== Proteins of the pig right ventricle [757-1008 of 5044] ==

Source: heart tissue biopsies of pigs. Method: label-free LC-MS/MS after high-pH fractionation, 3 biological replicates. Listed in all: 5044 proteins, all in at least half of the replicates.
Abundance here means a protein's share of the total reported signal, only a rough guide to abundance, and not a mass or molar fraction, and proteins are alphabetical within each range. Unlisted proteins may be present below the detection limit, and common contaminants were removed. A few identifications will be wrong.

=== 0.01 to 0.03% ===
- AARS [ENSSSCP00000002938]
- ACTN1 (Uncharacterized protein) [ENSSSCP00000026895]
- ACTR3 (Sus scrofa ARP3 actin-related protein 3 homolog (yeast) (ACTR3), mRNA.) [ENSSSCP00000016650]
- ADD1 (Adducin 1 (Alpha)) [ENSSSCP00000009266]
- ADD3 (adducin 3 (gamma)) [ENSSSCP00000011315]
- ADSSL1 (adenylosuccinate synthase like 1) [ENSSSCP00000020236]
- AGRN (Uncharacterized protein) [ENSSSCP00000023132]
- AIMP1 (Sus scrofa aminoacyl tRNA synthetase complex-interacting multifunctional protein 1 (AIMP1), mRNA.) [ENSSSCP00000022764]
- ANK2 (ankyrin 2, neuronal) [ENSSSCP00000009731]
- AP2A1 (adaptor-related protein complex 2, alpha 1 subunit) [ENSSSCP00000003471]
- AP2B1 [ENSSSCP00000019788]
- APOA2 (apolipoprotein A-II) [ENSSSCP00000006775]
- ARCN1 (archain 1) [ENSSSCP00000021552]
- ARPC3 (Sus scrofa actin related protein 2/3 complex, subunit 3, 21kDa (ARPC3), mRNA.) [ENSSSCP00000010484]
- ART3 (ADP-ribosyltransferase 3) [ENSSSCP00000009578]
- B2M (Beta-2-microglobulin) [ENSSSCP00000005050]
- BCKDK (branched chain ketoacid dehydrogenase kinase) [ENSSSCP00000008291]
- BDH2 (Uncharacterized protein) [ENSSSCP00000023473]
- BPHL (biphenyl hydrolase-like (serine hydrolase)) [ENSSSCP00000001078]
- BVES (blood vessel epicardial substance) [ENSSSCP00000004711]
- BZW1 (Sus scrofa basic leucine zipper and W2 domains 1 (BZW1), mRNA.) [ENSSSCP00000017050]
- BZW2 (basic leucine zipper and W2 domains 2) [ENSSSCP00000025724]
- C1orf123 (chromosome 1 open reading frame 123) [ENSSSCP00000004166]
- CACNA2D1 (Sus scrofa calcium channel, voltage-dependent, alpha 2/delta subunit 1 (CACNA2D1), mRNA.) [ENSSSCP00000016329]
- CAMK2G (Sus scrofa calcium/calmodulin-dependent protein kinase II gamma (CAMK2G), mRNA.) [ENSSSCP00000010993]
- CAND1 (Uncharacterized protein) [ENSSSCP00000000509]
- CAPN2 (calpain 2, (m/II) large subunit) [ENSSSCP00000026311]
- CAPNS1 (Sus scrofa calpain, small subunit 1 (CAPNS1), mRNA.) [ENSSSCP00000025968]
- CAVIN3 (protein kinase C, delta binding protein) [ENSSSCP00000015563]
- CDH13 (cadherin 13) [ENSSSCP00000002898]
- CFL1 (cofilin 1 (non-muscle)) [ENSSSCP00000030314]
- CHCHD10 (coiled-coil-helix-coiled-coil-helix domain containing 10) [ENSSSCP00000010746]
- CLIC5 (chloride intracellular channel 5) [ENSSSCP00000001864]
- CMPK1 (UMP-CMP kinase) [Q29561]
- CNDP2 [ENSSSCP00000005241]
- CNN1 (Sus scrofa calponin 1, basic, smooth muscle (CNN1), mRNA.) [ENSSSCP00000014468]
- COA3 (cytochrome c oxidase assembly factor 3) [ENSSSCP00000018423]
- COL6A1 (collagen, type VI, alpha 1) [ENSSSCP00000026963]
- COPB2 (coatomer protein complex, subunit beta 2 (beta prime)) [ENSSSCP00000012432]
- COPS2 (COP9 signalosome subunit 2) [ENSSSCP00000005012]
- COQ10A (Uncharacterized protein) [ENSSSCP00000022626]
- CORO1B (coronin, actin binding protein, 1B) [ENSSSCP00000013737]
- COX17 (Cytochrome c oxidase copper chaperone) [ENSSSCP00000012672]
- CPNE3 (copine III) [ENSSSCP00000006545]
- CSNK2A1 [ENSSSCP00000007671]
- CSTB (Cystatin-B) [Q29290]
- CTSB (Sus scrofa cathepsin B (CTSB), mRNA.) [ENSSSCP00000024395]
- CUL5 (cullin 5) [ENSSSCP00000022904]
- CUTA (cutA divalent cation tolerance homolog (E. coli)) [ENSSSCP00000001641]
- DAP3 (Uncharacterized protein) [ENSSSCP00000026901]
- DDB1 (damage-specific DNA binding protein 1, 127kDa) [ENSSSCP00000013928]
- DDX3X (Uncharacterized protein) [ENSSSCP00000013038]
- DHX9 [ENSSSCP00000023695]
- DNAJA2 (DnaJ (Hsp40) homolog, subfamily A, member 2) [ENSSSCP00000003066]
- DNM2 (dynamin 2) [ENSSSCP00000014484]
- DNPEP (aspartyl aminopeptidase) [ENSSSCP00000017183]
- DSTN (Sus scrofa destrin (actin depolymerizing factor) (DSTN), mRNA.) [ENSSSCP00000007548]
- DUSP3 (dual specificity phosphatase 3) [ENSSSCP00000021901]
- DYNC1I2 (dynein, cytoplasmic 1, intermediate chain 2) [ENSSSCP00000016901]
- DYNLL2 (dynein, light chain, LC8-type 2) [ENSSSCP00000020319]
- ECHDC3 (enoyl CoA hydratase domain containing 3) [ENSSSCP00000011859]
- EEF1B (Elongation factor 1-beta) [P29412]
- EIF1 (eukaryotic translation initiation factor 1) [ENSSSCP00000018471]
- EIF2S1 (eukaryotic translation initiation factor 2, subunit 1 alpha, 35kDa) [ENSSSCP00000023652]
- EIF4G1 (eukaryotic translation initiation factor 4 gamma, 1) [ENSSSCP00000025295]
- EIF4G2 (eukaryotic translation initiation factor 4 gamma, 2) [ENSSSCP00000014250]
- ENSSSCG00000001672 (cysteine-rich protein 3) [ENSSSCP00000001818]
- ENSSSCG00000002449 (NADH dehydrogenase (ubiquinone) 1 beta subcomplex, 1, 7kDa) [ENSSSCP00000002650]
- ENSSSCG00000002860 (programmed cell death 5) [ENSSSCP00000019229]
- ENSSSCG00000003343 (Uncharacterized protein) [ENSSSCP00000003626]
- ENSSSCG00000004963 (Uncharacterized protein) [ENSSSCP00000005340]
- ENSSSCG00000005017 (ATP synthase, H+ transporting, mitochondrial Fo complex, subunit s (factor B)) [ENSSSCP00000005395]
- ENSSSCG00000005042 (Uncharacterized protein) [ENSSSCP00000005420]
- ENSSSCG00000005302 (stomatin (EPB72)-like 2) [ENSSSCP00000005695]
- ENSSSCG00000006229 (Uncharacterized protein) [ENSSSCP00000006641]
- ENSSSCG00000007132 (Uncharacterized protein) [ENSSSCP00000007595]
- ENSSSCG00000007743 (coiled-coil-helix-coiled-coil-helix domain containing 2) [ENSSSCP00000008270]
- ENSSSCG00000007843 (Uncharacterized protein) [ENSSSCP00000008372]
- ENSSSCG00000008291 (bolA family member 3) [ENSSSCP00000008851]
- ENSSSCG00000010077 (Uncharacterized protein) [ENSSSCP00000010750]
- ENSSSCG00000012710 (Uncharacterized protein) [ENSSSCP00000013513]
- ENSSSCG00000013728 (arsA arsenite transporter, ATP-binding, homolog 1 (bacterial)) [ENSSSCP00000014598]
- ENSSSCG00000014883 (adipogenesis associated, Mth938 domain containing) [ENSSSCP00000015803]
- ENSSSCG00000015826 (proline synthetase co-transcribed homolog (bacterial)) [ENSSSCP00000016772]
- ENSSSCG00000015939 (Uncharacterized protein) [ENSSSCP00000016891]
- ENSSSCG00000016100 (NADH dehydrogenase (ubiquinone) 1 beta subcomplex, 3, 12kDa) [ENSSSCP00000017058]
- ENSSSCG00000016748 (calcium/calmodulin-dependent protein kinase II beta) [ENSSSCP00000017738]
- ENSSSCG00000017168 (septin 9) [ENSSSCP00000018191]
- ENSSSCG00000020706 [ENSSSCP00000025123]
- ENSSSCG00000022789 (Uncharacterized protein) [ENSSSCP00000019555]
- ENSSSCG00000022867 [ENSSSCP00000028116]
- ENSSSCG00000023157 (hydroxyacylglutathione hydrolase) [ENSSSCP00000023116]
- ENSSSCG00000025003 (RuvB-like AAA ATPase 1) [ENSSSCP00000019846]
- ENSSSCG00000025868 (Uncharacterized protein) [ENSSSCP00000027727]
- ENSSSCG00000026418 [ENSSSCP00000023039]
- ENSSSCG00000026507 (Uncharacterized protein) [ENSSSCP00000024543]
- ENSSSCG00000026764 (phosphoglycerate mutase family member 5) [ENSSSCP00000022301]
- ENSSSCG00000027020 (Uncharacterized protein) [ENSSSCP00000023679]
- ENSSSCG00000027673 (Uncharacterized protein) [ENSSSCP00000023618]
- ENSSSCG00000028430 (Uncharacterized protein) [ENSSSCP00000027611]
- ENSSSCG00000028588 (Uncharacterized protein) [ENSSSCP00000021017]
- ENSSSCG00000028626 (Uncharacterized protein) [ENSSSCP00000026125]
- ENSSSCG00000028726 (Uncharacterized protein) [ENSSSCP00000027898]
- ENSSSCG00000029041 (Uncharacterized protein) [ENSSSCP00000023958]
- ENSSSCG00000029613 (synemin, intermediate filament protein) [ENSSSCP00000024655]
- ENSSSCG00000029857 (Uncharacterized protein) [ENSSSCP00000027829]
- ENSSSCG00000029912 (Uncharacterized protein) [ENSSSCP00000019503]
- ENSSSCG00000030669 (Uncharacterized protein) [ENSSSCP00000028226]
- ENSSSCP00000009590 (septin 11)
- ENSSSCP00000011541 (mitochondrial amidoxime reducing component 2)
- ENSSSCP00000015196 (septin 8)
- ERP29 (endoplasmic reticulum protein 29) [ENSSSCP00000010555]
- ESYT1 (extended synaptotagmin-like protein 1) [ENSSSCP00000000399]
- ESYT2 (extended synaptotagmin-like protein 2) [ENSSSCP00000017382]
- FARSA (phenylalanyl-tRNA synthetase, alpha subunit) [ENSSSCP00000014614]
- FBLN5 (fibulin 5) [ENSSSCP00000002645]
- FECH (ferrochelatase) [ENSSSCP00000004896]
- FHOD3 (formin homology 2 domain containing 3) [ENSSSCP00000022209]
- FUBP1 (Uncharacterized protein) [ENSSSCP00000004075]
- FXR1 (fragile X mental retardation, autosomal homolog 1) [ENSSSCP00000023407]
- G3BP2 (GTPase activating protein (SH3 domain) binding protein 2) [ENSSSCP00000026002]
- GARS (glycyl-tRNA synthetase) [ENSSSCP00000017666]
- GBP1 (Sus scrofa guanylate binding protein 1, interferon-inducible (GBP1), mRNA.) [ENSSSCP00000007381]
- GFM1 (G elongation factor, mitochondrial 1) [ENSSSCP00000024610]
- GLRX3 (glutaredoxin 3) [ENSSSCP00000011469]
- GMPR (guanosine monophosphate reductase) [ENSSSCP00000001135]
- GNAI2 (Sus scrofa guanine nucleotide binding protein (G protein), alpha inhibiting activity polypeptide 2 (GNAI2), mRNA.) [ENSSSCP00000012152]
- GNAS (Sus scrofa GNAS complex locus (GNAS), transcript variant 4, mRNA.) [ENSSSCP00000029311]
- GRHPR (glyoxylate reductase/hydroxypyruvate reductase) [ENSSSCP00000005741]
- GSR (Uncharacterized protein) [ENSSSCP00000016790]
- HDGF (hepatoma-derived growth factor) [ENSSSCP00000006893]
- HDHD5 (Uncharacterized protein) [ENSSSCP00000000812]
- HMGN2 (Sus scrofa high mobility group nucleosomal binding domain 2 (HMGN2), transcript variant 1, mRNA.) [ENSSSCP00000003858]
- HMOX2 (heme oxygenase (decycling) 2) [ENSSSCP00000008480]
- HNRNPC (Sus scrofa heterogeneous nuclear ribonucleoprotein C (C1/C2) (HNRNPC), transcript variant 1, mRNA.) [ENSSSCP00000024485]
- HNRNPR (heterogeneous nuclear ribonucleoprotein R) [ENSSSCP00000024760]
- HSPA2 (heat shock 70kDa protein 2) [ENSSSCP00000002468]
- HSPB3 (Uncharacterized protein) [ENSSSCP00000017905]
- HYOU1 (hypoxia up-regulated 1) [ENSSSCP00000016029]
- IAH1 (isoamyl acetate-hydrolyzing esterase 1 homolog (S. cerevisiae)) [ENSSSCP00000009209]
- ICA (Sus scrofa porcine inhibitor of carbonic anhydrase (ICA), mRNA.) [ENSSSCP00000021371]
- ISOC1 (isochorismatase domain containing 1) [ENSSSCP00000015167]
- ITGA5 (Uncharacterized protein) [ENSSSCP00000000308]
- ITIH3 (inter-alpha-trypsin inhibitor heavy chain 3) [ENSSSCP00000012204]
- KARS (lysyl-tRNA synthetase) [ENSSSCP00000002919]
- LMAN1 (lectin, mannose-binding, 1) [ENSSSCP00000005280]
- MAP2K2 [ENSSSCP00000019233]
- MCCC1 (methylcrotonoyl-CoA carboxylase 1 (alpha)) [ENSSSCP00000027334]
- MCCC2 [ENSSSCP00000017980]
- MUT (methylmalonyl-CoA mutase, mitochondrial precursor) [ENSSSCP00000001889]
- MYH3 (myosin, heavy chain 3, skeletal muscle, embryonic) [ENSSSCP00000019082]
- MYL12A (myosin, light chain 12B, regulatory) [ENSSSCP00000003997]
- MYL9 (Sus scrofa myosin, light chain 9, regulatory (MYL9), mRNA.) [ENSSSCP00000026757]
- NAA50 (N(alpha)-acetyltransferase 50, NatE catalytic subunit) [ENSSSCP00000012698]
- NCAM1 (neural cell adhesion molecule 1) [ENSSSCP00000015970]
- NDUFA11 (Uncharacterized protein) [ENSSSCP00000023218]
- NDUFAB1 (NADH dehydrogenase (ubiquinone) 1, alpha/beta subcomplex, 1, 8kDa) [ENSSSCP00000011508]
- NDUFAF7 (NADH dehydrogenase (ubiquinone) complex I, assembly factor 7) [ENSSSCP00000009060]
- NDUFB7 (NADH dehydrogenase (ubiquinone) 1 beta subcomplex, 7, 18kDa) [ENSSSCP00000014649]
- NDUFS4 (NADH dehydrogenase (ubiquinone) Fe-S protein 4, 18kDa (NADH-coenzyme Q reductase)) [ENSSSCP00000017902]
- NDUFS7 (NADH dehydrogenase (ubiquinone) Fe-S protein 7, 20kDa (NADH-coenzyme Q reductase)) [ENSSSCP00000023561]
- NME3 (NME/NM23 nucleoside diphosphate kinase 3) [ENSSSCP00000008561]
- NSF (Sus scrofa N-ethylmaleimide-sensitive factor (NSF), mRNA.) [ENSSSCP00000018349]
- NUCB1 (nucleobindin 1) [ENSSSCP00000003413]
- NUDC (nudC nuclear distribution protein) [ENSSSCP00000003869]
- OAT (ornithine aminotransferase) [ENSSSCP00000011444]
- OBSL1 [ENSSSCP00000020783]
- OGN (Uncharacterized protein) [ENSSSCP00000020799]
- OLA1 (Uncharacterized protein) [ENSSSCP00000016917]
- OPTN (Sus scrofa optineurin (OPTN), mRNA.) [ENSSSCP00000025164]
- PAFAH1B1 (platelet-activating factor acetylhydrolase 1b, regulatory subunit 1 (45kDa)) [ENSSSCP00000018896]
- PAK2 (p21 protein (Cdc42/Rac)-activated kinase 2) [ENSSSCP00000012614]
- PCBP2 (poly(rC) binding protein 2) [ENSSSCP00000000289]
- PCCA (Uncharacterized protein) [ENSSSCP00000010169]
- PGD (phosphogluconate dehydrogenase) [ENSSSCP00000003687]
- PITRM1 (pitrilysin metallopeptidase 1) [ENSSSCP00000011906]
- PMS1 (PMS1 postmeiotic segregation increased 1 (S. cerevisiae)) [ENSSSCP00000017000]
- PPA1 (pyrophosphatase (inorganic) 1) [ENSSSCP00000010939]
- PPM1E (protein phosphatase, Mg2+/Mn2+ dependent, 1E) [ENSSSCP00000018703]
- PPP2R2A (Sus scrofa protein phosphatase 2, regulatory subunit B, alpha (PPP2R2A), mRNA.) [ENSSSCP00000010312]
- PPP5C (protein phosphatase 5, catalytic subunit) [ENSSSCP00000003354]
- PRDX4 (peroxiredoxin 4) [ENSSSCP00000012956]
- PSAP (Sus scrofa prosaposin (PSAP), mRNA.) [ENSSSCP00000026917]
- PSMA3 (Proteasome subunit alpha type) [ENSSSCP00000005449]
- PSMB4 (proteasome (prosome, macropain) subunit, beta type, 4) [ENSSSCP00000007062]
- PSMB7 (Proteasome subunit beta type-7) [A1XQU1]
- PSMD4 (Sus scrofa proteasome (prosome, macropain) 26S subunit, non-ATPase, 4 (PSMD4), mRNA.) [ENSSSCP00000007069]
- PSPC1 (paraspeckle component 1) [ENSSSCP00000010218]
- PTGES3 (prostaglandin E synthase 3 (cytosolic)) [ENSSSCP00000000433]
- PTMA (prothymosin, alpha) [ENSSSCP00000027965]
- RAB10 (RAB10, member RAS oncogene family) [ENSSSCP00000009139]
- RAB11B (RAB11B, member RAS oncogene family) [ENSSSCP00000014453]
- RAC2 (ras-related C3 botulinum toxin substrate 2 (rho family, small GTP binding protein Rac2)) [ENSSSCP00000024705]
- RAD23B (RAD23 homolog B (S. cerevisiae)) [ENSSSCP00000005831]
- RAP2C (RAP2C, member of RAS oncogene family) [ENSSSCP00000023405]
- RBMX (RNA binding motif protein, X-linked) [ENSSSCP00000013506]
- ROCK2 (Uncharacterized protein) [ENSSSCP00000009198]
- RPIA (ribose 5-phosphate isomerase A) [ENSSSCP00000008762]
- RPL21 (ribosomal protein L21) [ENSSSCP00000009925]
- RPL23 (Sus scrofa ribosomal protein L23 (RPL23), mRNA.) [ENSSSCP00000023781]
- RPL27A (Uncharacterized protein) [ENSSSCP00000015499]
- RPL30 (ribosomal protein L30) [ENSSSCP00000006493]
- RPL31 (Large ribosomal subunit protein eL31) [P62901]
- RPLP1 (60S acidic ribosomal protein P1) [ENSSSCP00000005345]
- RPS15 (Sus scrofa ribosomal protein S15 (RPS15), mRNA.) [ENSSSCP00000023972]
- RPS17 (Small ribosomal subunit protein eS17) [Q6QAP7]
- RPS18 (Small ribosomal subunit protein uS13) [P62272]
- RPS21 (Small ribosomal subunit protein eS21) [P63221]
- RPS28 (Small ribosomal subunit protein eS28) [Q6QAT1]
- RPS6 (ribosomal protein S6) [ENSSSCP00000005557]
- RRAS (related RAS viral (r-ras) oncogene homolog) [ENSSSCP00000003452]
- RTN4IP1 (Uncharacterized protein) [ENSSSCP00000004720]
- RUVBL2 (RuvB-like AAA ATPase 2) [ENSSSCP00000003416]
- S100A10 (Protein S100-A10) [ENSSSCP00000007051]
- SAMM50 (SAMM50 sorting and assembly machinery component) [ENSSSCP00000025083]
- SAR1A (Sus scrofa SAR1 homolog A (S. cerevisiae) (SAR1A), mRNA.) [ENSSSCP00000010938]
- SBDS (Shwachman-Bodian-Diamond syndrome) [ENSSSCP00000008258]
- SERPINB1 (Leukocyte elastase inhibitor) [ENSSSCP00000001081]
- SERPIND1 (serpin peptidase inhibitor, clade D (heparin cofactor), member 1) [ENSSSCP00000010766]
- SERPINF1 (serpin peptidase inhibitor, clade F (alpha-2 antiplasmin, pigment epithelium derived factor), member 1) [ENSSSCP00000018879]
- SGCA (sarcoglycan, alpha (50kDa dystrophin-associated glycoprotein)) [ENSSSCP00000018635]
- SGCB (sarcoglycan, beta (43kDa dystrophin-associated glycoprotein)) [ENSSSCP00000009420]
- SIRT5 (sirtuin 5) [ENSSSCP00000021974]
- SLA-1 (Uncharacterized protein) [ENSSSCP00000001298]
- SMC1A [ENSSSCP00000025247]
- SORBS2 (Sorbin and SH3 domain-containing protein 2 Sorbin) [ENSSSCP00000016740]
- SSB (Sjogren syndrome antigen B (autoantigen La)) [ENSSSCP00000016890]
- STMN1 (Stathmin) [Q6DUB7]
- STRN (striatin, calmodulin binding protein) [ENSSSCP00000009065]
- SUN2 (Sad1 and UNC84 domain containing 2) [ENSSSCP00000000098]
- SUOX (Sus scrofa sulfite oxidase (SUOX), nuclear gene encoding mitochondrial protein, mRNA.) [ENSSSCP00000025055]
- SYNE2 (spectrin repeat containing, nuclear envelope 2) [ENSSSCP00000005492]
- TBCA (tubulin folding cofactor A) [ENSSSCP00000014993]
- TFRC (Sus scrofa transferrin receptor (p90, CD71) (TFRC), mRNA.) [ENSSSCP00000029501]
- TIMM50 (translocase of inner mitochondrial membrane 50 homolog (S. cerevisiae)) [ENSSSCP00000021582]
- TIMM8A (translocase of inner mitochondrial membrane 8 homolog A (yeast)) [ENSSSCP00000013289]
- TIMM9 (translocase of inner mitochondrial membrane 9 homolog (yeast)) [ENSSSCP00000021908]
- TJP1 (Uncharacterized protein) [ENSSSCP00000005227]
- TKFC (Bifunctional ATP-dependent dihydroxyacetone kinase/FAD-AMP lyase (cyclizing) ATP-dependent dihydroxyacetone kinase FAD-AMP lyase (cyclizing)) [ENSSSCP00000013919]
- TMPO (Sus scrofa thymopoietin (TMPO), mRNA.) [ENSSSCP00000000950]
- TNNI1 (troponin I type 1 (skeletal, slow)) [ENSSSCP00000021295]
- TRIM55 (tripartite motif containing 55) [ENSSSCP00000006627]
- TUBA8 [ENSSSCP00000000821]
- TWF2 (Uncharacterized protein) [ENSSSCP00000012187]
- TXLNB (taxilin beta) [ENSSSCP00000004475]
- TXNRD1 (thioredoxin reductase 1) [ENSSSCP00000000897]
- UBE2L3 (Sus scrofa ubiquitin-conjugating enzyme E2L 3 (UBE2L3), mRNA.) [ENSSSCP00000010761]
- UBE2V1 (ubiquitin-conjugating enzyme E2 variant 1) [ENSSSCP00000022959]
- VCAN (Sus scrofa versican (VCAN), mRNA.) [ENSSSCP00000022885]
- VPS11 (vacuolar protein sorting 11 homolog (S. cerevisiae)) [ENSSSCP00000016030]
- ZO1 (Uncharacterized protein) [ENSSSCP00000019275]
- ZYX (Uncharacterized protein) [ENSSSCP00000017443]